== Salmonella Typhimurium SL1344 proteome after 4 h with 0.25 mM 3-methylindole versus DMSO mock ==

Salmonella Typhimurium was grown for 4 h in invasion-inducing high-salt LB with 0.25 mM 3-methylindole (skatole) or DMSO alone. Skatole is a gut microbial product of tryptophan. The study found that a methyl group on a ring carbon makes indole more potent at suppressing Salmonella invasion and growth.

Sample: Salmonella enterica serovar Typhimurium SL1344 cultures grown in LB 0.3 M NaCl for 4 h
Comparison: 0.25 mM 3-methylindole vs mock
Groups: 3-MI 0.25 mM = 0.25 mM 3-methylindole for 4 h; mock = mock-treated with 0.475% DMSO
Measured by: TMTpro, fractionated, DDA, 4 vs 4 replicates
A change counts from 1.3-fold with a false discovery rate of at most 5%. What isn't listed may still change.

Of 2446 proteins compared, 51 were higher and 76 lower in “3-MI 0.25 mM” than in “mock”.

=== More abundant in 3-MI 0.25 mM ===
citT citrate carrier | 2.8-fold
yciG conserved hypothetical protein | 2.3-fold
FQ312003.1_prot_CBW17538.1_1442 conserved hypothetical protein | 2.1-fold
ymdF conserved hypothetical protein | 2.1-fold
citE citrate lyase beta chain | 2.1-fold
katN catalase | 1.9-fold
FQ312003.1_prot_CBW20556.1_4470 PTS transport system, IIB component | 1.9-fold
citF citrate lyase alpha chain | 1.8-fold
FQ312003.1_prot_CBW17700.1_1604 hypothetical oxidoreductase | 1.7-fold
yciE conserved hypothetical protein | 1.6-fold
slsA conserved hypothetical protein | 1.6-fold
FQ312003.1_prot_CBW17584.1_1488 hypothetical hydrolase | 1.5-fold
FQ312003.1_prot_CBW17583.1_1487 glycogen debranching protein | 1.5-fold
yciF conserved hypothetical protein | 1.5-fold
FQ312003.1_prot_CBW16892.1_793 HlyD-family secretion protein | 1.5-fold
copA copper-transporting ATPase | 1.5-fold
hutH histidine ammonia-lyase | 1.5-fold
FQ312003.1_prot_CBW20265.1_4178 hypothetical exported protein | 1.4-fold
katE catalase HPII | 1.4-fold
FQ312003.1_prot_CBW18011.2_1916 conserved hypothetical protein | 1.4-fold
fes enterochelin esterase | 1.4-fold
FQ312003.1_prot_CBW16448.1_348 hypothetical cation transport atpase (ec 3.6.1.-) | 1.4-fold
rpoS RNA polymerase sigma subuni | 1.4-fold
ybaY conserved hypothetical lipoprotein | 1.4-fold
FQ312003.1_prot_CBW20539.1_4453 hypothetical aldehyde dehydrogenase | 1.4-fold
glaH Glutarate 2-hydroxylase | 1.4-fold
fbaB fructose-bisphosphate aldolase class I | 1.4-fold
FQ312003.1_prot_CBW16455.1_355 probable terminal oxidase subunit I | 1.4-fold
narZ respiratory nitrate reductase 2 alpha chain | 1.4-fold
yiaD hypothetical outer membrane protein | 1.4-fold
ycfQ hypothetical TetR-family regulatory protein | 1.4-fold
yncD probable TonB-dependent receptor YncD precursor | 1.4-fold
cueO possible multicopper oxidase precursor | 1.4-fold
acnA aconitate hydratase 1 (citrate hydro-lyase 1) | 1.4-fold
FQ312003.1_prot_CBW17585.1_1489 hypothetical hydrolase | 1.4-fold
poxB pyruvate dehydrogenase | 1.4-fold
FQ312003.1_prot_CBW20560.1_4474 hypothetical sugar isomerase | 1.4-fold
malF maltose transport inner membrane protein | 1.4-fold
yhbO conserved hypothetical protein | 1.4-fold
yfcG hypothetical glutathione-S transferase | 1.4-fold
ybdR hypothetical zinc-dependant alcohol dehydrogenase | 1.3-fold
FQ312003.1_prot_CBW17564.1_1468 hypothetical secreted hydrolase | 1.3-fold
FQ312003.1_prot_CBW18475.1_2382 hypothetical decarboxylase | 1.3-fold
ramR Regulation of MDR efflux | 1.3-fold
blc hypothetical lipoprotein | 1.3-fold
ygaU conserved hypothetical protein | 1.3-fold
nifJ pyruvate | 1.3-fold
cadA lysine decarboxylase | 1.3-fold
ycgB conserved hypothetical protein | 1.3-fold
ygaM conserved hypothetical protein | 1.3-fold
narY respiratory nitrate reductase 2 beta chain | 1.3-fold

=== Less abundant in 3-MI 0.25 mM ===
sicA type III secretion-associated chaperone | 14-fold
sipB pathogenicity island 1 Type III secretion system effector protein | 13-fold
sipA Cell invasion protein SipA | 10-fold
invJ surface presentation of antigens protein (associated with type III secretion and virulence) | 9.7-fold
sopA Type III secretion system effector protein SopA-required for invasion and bacterial escape from the SCV | 9-fold
spaO surface presentation of antigens protein (associated with type III secretion and virulence) | 9-fold
sopB | 7.6-fold
sctB1 SPI-1 type 3 secretion system translocon protein SctB | 6.8-fold
siiC hypothetical type-I secretion protein | 5.8-fold
FQ312003.1_prot_CBW17359.1_1260 hypothetical outer membrane protein | 5.5-fold
prgH type III secretion apparatus component | 5.4-fold
sopD Type III secretion system effector protein-involved in bacterial invasion, also promotes secretion or accumulation of fluid | 5.3-fold
prgI type III secretion system apparatus | 5.3-fold
sipD pathogenicity island 1 Type III secretion system apparatus-part of the Translocon | 5.1-fold
siiB hypothetical integral membrane protein | 5-fold
invH SPI-1 type 3 secretion system pilotin | 5-fold
invA secretory apparatus of type III secretion system | 5-fold
invB chaperone protein for type III secretion system effectors | 4.9-fold
hilA invasion protein regulator | 4.8-fold
invC secretory apparatus ATP synthase (associated with virulence) | 4.7-fold
sopE Type III secretion system effector protein, invasion-associated secreted protein-by rearranging the actin cytoskeleton and disrupting tight junctions | 4.6-fold
siiE large repetitive protein | 4.3-fold
invG type III secretion system secretory apparatus | 3.8-fold
sptP Type III secretion system effector protein, Inhibits Cdc42 and Ra | 3.7-fold
sirC Transcriptional regulator SirC | 3.7-fold
slrP Type III secretion system effector protein, leucine rich repeat-Acts as a ubiquitin ligase for thioredoxin. Also targets the ERdj3 chaperone of mammalian cells | 3.5-fold
sctL1 SPI-1 type 3 secretion system stator protein | 3.4-fold
spaP type III secretion system secretory apparatus | 3.3-fold
pipC cell invasion protein | 2.7-fold
prgK type III secretion system apparatus | 2.4-fold
FQ312003.1_prot_CBW19211.1_3119 hypothetical protein | 2.3-fold
pduD diol dehydratase medium subunit | 2.2-fold
pagC outer membrane invasion protein (PagC) | 2.1-fold
pduB hypothetical propanediol utilization protein PduB | 2-fold
pduE diol dehydratase small subunit | 2-fold
dhaB glycerol dehydratase large subunit | 1.9-fold
pduS propanediol utilization ferredoxin | 1.9-fold
tdcD propionate kinase | 1.9-fold
pduJ propanediol utilization protein | 1.9-fold
pduG propanediol utilization protein | 1.9-fold
FQ312003.1_prot_CBW17663.1_1567 possible methyltransferase | 1.8-fold
hypO hydrogenase-2 small chain protein | 1.7-fold
fliZ FliZ protein | 1.6-fold
flgI Flagellar P-ring protein precursor | 1.6-fold
fliS flagellar protein FliS | 1.6-fold
pduA hypothetical propanediol utilization protein | 1.6-fold
pgtE outer membrane protease E | 1.6-fold
tdcB catabolic threonine dehydratase | 1.6-fold
sdaC serine transporter | 1.6-fold
FQ312003.1_prot_CBW18385.1_2291 hypothetical receptor/regulator protein | 1.5-fold
FQ312003.1_prot_CBW18540.1_2447 hypothetical protein | 1.5-fold
torC cytochrome c-type protein | 1.5-fold
nanA N-acetylneuraminate lyase | 1.5-fold
FQ312003.1_prot_CBW17060.1_961 hypothetical bacteriophage lipoprotein | 1.5-fold
fliI flagellum-specific ATP synthase | 1.5-fold
napB cytochrome c-type protein NapB precursor | 1.5-fold
fliB lysine-N-methylase (ec 2.1.1.-) (lysine N-methyltransferase) | 1.4-fold
fliM flagellar motor switch protein FliM | 1.4-fold
srfA virulence protein | 1.4-fold
FQ312003.1_prot_CBW17864.1_1769 hypothetical exported protein | 1.4-fold
fliL flagella biosynthesis protein | 1.4-fold
fliG flagellar motor switch protein FliG | 1.4-fold
FQ312003.1_prot_CBW18066.1_1971 predicted bacteriophage protein | 1.4-fold
ilvC ketol-acid reductoisomerase | 1.4-fold
FQ312003.1_prot_CBW19287.1_3196 methyl-accepting chemotaxis protein II | 1.4-fold
FQ312003.1_prot_CBW17967.1_1872 hypothetical exported protein | 1.4-fold
torA trimethylamine-N-oxide reductase precursor | 1.4-fold
FQ312003.1_prot_CBW19663.1_3573 hypothetical membrane protein | 1.4-fold
nanT hypothetical sialic acid transporter | 1.4-fold
ompF outer membrane protein F precursor | 1.3-fold
yhjA probable cytochrome c peroxidase | 1.3-fold
ompD Outer membrane protein | 1.3-fold
ompN outer membrane protein | 1.3-fold
srfB virulence protein | 1.3-fold
FQ312003.1_prot_CBW20485.1_4399 arginine deiminase | 1.3-fold
rnk regulator of nucleoside diphosphate kinase | 1.3-fold

Even at this low concentration, SPI-1 components and effectors fall up to about 14-fold, together with HilA, SirC and the SPI-4 proteins. The SPI-1 effector-associated protein PipC also decreases. Increases include citrate lyase subunits CitE and CitF with the carrier CitT, the catalases KatE and KatN, and RpoS.